**ribH 6,7-dimethyl-8-ribityllumazine synthase in Pseudomonas aeruginosa**

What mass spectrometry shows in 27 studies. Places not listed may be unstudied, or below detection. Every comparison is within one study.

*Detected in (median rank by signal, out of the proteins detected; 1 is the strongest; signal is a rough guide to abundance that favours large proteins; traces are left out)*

- pellicle biofilm — no. 120 of 1800 (1 study)
- cultured cells (Pseudomonas aeruginosa with Pseudomonas phage phiKZ) — no. 270 of 3000 (2 studies, 190 to 350)
- intracellular in epithelial cells (Pseudomonas aeruginosa with Homo sapiens) — no. 370 of 4200 (1 study)
- cultured cells — no. 300 of 2400 (19 studies, middle half 210 to 400)
- cultured cells (Pseudomonas aeruginosa with Pseudomonas phage WCHPA-P1) — no. 620 of 3400 (1 study)
- cultured cells (Pseudomonas aeruginosa with Achromobacter xylosoxidans) — no. 310 of 840 (1 study)

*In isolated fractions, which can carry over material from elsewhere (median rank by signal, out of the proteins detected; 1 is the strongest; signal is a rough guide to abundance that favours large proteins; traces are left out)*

- cultured cells, extracellular vesicles — no. 29 of 1500 (2 studies, 25 to 33)
- cultured cells, membranes — no. 100 of 3600 (1 study)
- cultured cells, soluble fraction — no. 150 of 2200 (1 study)
- cultured cells, culture medium — no. 78 of 400 (2 studies, 51 to 100)

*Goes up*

- 3 h vs 1 h of growth [Pseudomonas aeruginosa PA14 liquid cultures]: 1.5× (n=4)